Proteins captured from human K562 cell lysate by the mirror-image (D) versus natural (L) form of the ABL1 SH2-binding monobody DAM21

DAM21 is a monobody, a small synthetic fibronectin type III-based binder, selected against a chemically synthesised D-amino-acid copy of the ABL1 SH2 domain. Its mirror-image D-form should therefore bind the natural SH2 domain at the phosphotyrosine pocket, while the L-form acts as a matched control that should not. Both forms were made by chemical synthesis, biotinylated, immobilised on streptavidin beads and incubated with lysate from K562 cells, a chronic myeloid leukemia line that expresses BCR::ABL1.

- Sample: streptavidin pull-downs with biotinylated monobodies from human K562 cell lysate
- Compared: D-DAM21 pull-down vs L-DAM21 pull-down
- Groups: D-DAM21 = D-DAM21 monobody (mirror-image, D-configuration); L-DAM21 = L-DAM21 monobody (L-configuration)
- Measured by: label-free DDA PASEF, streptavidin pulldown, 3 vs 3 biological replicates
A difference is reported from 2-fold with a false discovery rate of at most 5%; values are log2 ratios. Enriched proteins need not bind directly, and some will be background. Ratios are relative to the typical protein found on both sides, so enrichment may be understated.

Of 1322 proteins tested, 91 were enriched.

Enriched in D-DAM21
- HAX1 – HCLS1-associated protein X-1	+3.4
- DYNC1H1 – Cytoplasmic dynein 1 heavy chain 1	+3.1
- DNAJC12 – DnaJ homolog subfamily C member 12	+3.0
- SDF4 – 45 kDa calcium-binding protein	+2.9
- CALU – Calumenin	+2.7
- HSPB1 – Heat shock protein beta-1	+2.3
- DEPDC1B – DEP domain-containing protein 1B	+2.1
- ZNF609 – Zinc finger protein 609	+2.0
- NDUFA8 – NADH dehydrogenase [ubiquinone] 1 alpha subcomplex subunit 8	+1.9
- EPB41L2 – Band 4.1-like protein 2	+1.8
- PSMC4 – 26S proteasome regulatory subunit 6B	+1.8
- GCN1 – Stalled ribosome sensor GCN1	+1.8
- PPP1R13L – RelA-associated inhibitor	+1.7
- ABL1 – Tyrosine-protein kinase ABL1	+1.7
- HIC2 – Hypermethylated in cancer 2 protein	+1.7
- ATP6V1H – V-type proton ATPase subunit H	+1.7
- DNAJB12 – DnaJ homolog subfamily B member 12	+1.6
- SLX9 – Ribosome biogenesis protein SLX9 homolog	+1.6
- FASTKD2 – FAST kinase domain-containing protein 2, mitochondrial	+1.5
- DNM2 – Dynamin-2	+1.5
- ZNF3 – Zinc finger protein 3	+1.4
- STX17 – Syntaxin-17	+1.4
- CCT6A – T-complex protein 1 subunit zeta	+1.4
- CCT5 – T-complex protein 1 subunit epsilon	+1.4
- ESYT2 – Extended synaptotagmin-2	+1.4
- RICTOR – Rapamycin-insensitive companion of mTOR	+1.3
- ZNF622 – Cytoplasmic 60S subunit biogenesis factor ZNF622	+1.3
- SNAP29 – Synaptosomal-associated protein 29	+1.3
- POLD3 – DNA polymerase delta subunit 3	+1.3
- ZKSCAN1 – Zinc finger protein with KRAB and SCAN domains 1	+1.3
- PKP2 – Plakophilin-2	+1.3
- COPG1 – Coatomer subunit gamma-1	+1.3
- AMBRA1 – Activating molecule in BECN1-regulated autophagy protein 1	+1.3
- RPN2 – Dolichyl-diphosphooligosaccharide--protein glycosyltransferase subunit 2	+1.3
- XPO1 – Exportin-1	+1.2
- KRT8 – Keratin, type II cytoskeletal 8	+1.2
- FXR1 – RNA-binding protein FXR1	+1.2
- TIMM44 – Mitochondrial import inner membrane translocase subunit TIM44	+1.2
- UBAP2L – Ubiquitin-associated protein 2-like	+1.2
- SPTLC1 – Serine palmitoyltransferase 1	+1.2
- IDH2 – Isocitrate dehydrogenase [NADP], mitochondrial	+1.2
- UQCRC2 – Cytochrome b-c1 complex subunit 2, mitochondrial	+1.1
- SMC4 – Structural maintenance of chromosomes protein 4	+1.1
- HSPD1 – 60 kDa heat shock protein, mitochondrial	+1.1
- PSMA5 – Proteasome subunit alpha type-5	+1.1
- CDC45 – Cell division control protein 45 homolog	+1.1
- NUP93 – Nuclear pore complex protein Nup93	+1.1
- NDUFS2 – NADH dehydrogenase [ubiquinone] iron-sulfur protein 2, mitochondrial	+1.1
- PLEC – Plectin	+1.1
- TCP1 – T-complex protein 1 subunit alpha	+1.1
- STAT1 – Signal transducer and activator of transcription 1-alpha/beta	+1.1
- RPL10A – Large ribosomal subunit protein uL1	+1.1
- NUP214 – Nuclear pore complex protein Nup214	+1.1
- EMD – Emerin	+1.0
- SLC16A1 – Monocarboxylate transporter 1	+1.0
- COPB1 – Coatomer subunit beta	+1.0
- IMMT – MICOS complex subunit MIC60	+1.0

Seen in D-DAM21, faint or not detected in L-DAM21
- GTF3C3 – General transcription factor 3C polypeptide 3	3/3 replicates
- RBBP4 – Histone-binding protein RBBP4	3/3 replicates
- STK38 – Serine/threonine-protein kinase 38	3/3 replicates
- ARPC1B – Actin-related protein 2/3 complex subunit 1B	3/3 replicates
- ANKRD28 – Serine/threonine-protein phosphatase 6 regulatory ankyrin repeat subunit A	3/3 replicates
- OAT – Ornithine aminotransferase, mitochondrial	3/3 replicates
- SSB – Lupus La protein	3/3 replicates
- NDUFA13 – NADH dehydrogenase [ubiquinone] 1 alpha subcomplex subunit 13	3/3 replicates
- MAGEC1 – Melanoma-associated antigen C1	3/3 replicates
- PTCD1 – Pentatricopeptide repeat-containing protein 1, mitochondrial	3/3 replicates
- ATL3 – Atlastin-3	3/3 replicates
- PSMD5 – 26S proteasome non-ATPase regulatory subunit 5	3/3 replicates
- NDUFA6 – NADH dehydrogenase [ubiquinone] 1 alpha subcomplex subunit 6	3/3 replicates
- SMG7 – Nonsense-mediated mRNA decay factor SMG7	3/3 replicates
- PSMA4 – Proteasome subunit alpha type-4	3/3 replicates
- CIAO2B – Cytosolic iron-sulfur assembly component 2B	3/3 replicates
- RCN1 – Reticulocalbin-1	3/3 replicates
- ATP6V1A – V-type proton ATPase catalytic subunit A	3/3 replicates
- CLN6 – Ceroid-lipofuscinosis neuronal protein 6	3/3 replicates
- MRPL38 – Large ribosomal subunit protein mL38	3/3 replicates
- SEC13 – Protein SEC13 homolog	3/3 replicates
- ADRM1 – Proteasomal ubiquitin receptor ADRM1	3/3 replicates
- STARD3 – StAR-related lipid transfer protein 3	3/3 replicates
- RIC8A – Chaperone Ric-8A	3/3 replicates
- DHCR24 – Delta(24)-sterol reductase	3/3 replicates
- VPS51 – Vacuolar protein sorting-associated protein 51 homolog	3/3 replicates
- ACTR1B – Beta-centractin	3/3 replicates
- MEAF6 – Chromatin modification-related protein MEAF6	3/3 replicates
- BZW2 – eIF5-mimic protein 1	3/3 replicates
- SLC5A6 – Sodium-dependent multivitamin transporter	3/3 replicates
- TELO2 – Telomere length regulation protein TEL2 homolog	3/3 replicates
- UFD1 – Ubiquitin recognition factor in ER-associated degradation protein 1	3/3 replicates
- VDAC2 – Non-selective voltage-gated ion channel VDAC2	3/3 replicates
- PREB – Guanine nucleotide-exchange factor SEC12	3/3 replicates

ABL1 is enriched with the D-form, but only a few-fold. Most of the proteins ranked above it, such as HAX1, the ER lumenal calcium-binding proteins SDF4 and calumenin, and HSPB1, are not established BCR::ABL1 partners. Single-step streptavidin pull-downs carry many nonspecific binders, so these proteins may reflect general stickiness of the synthetic D-protein rather than complexes with the kinase.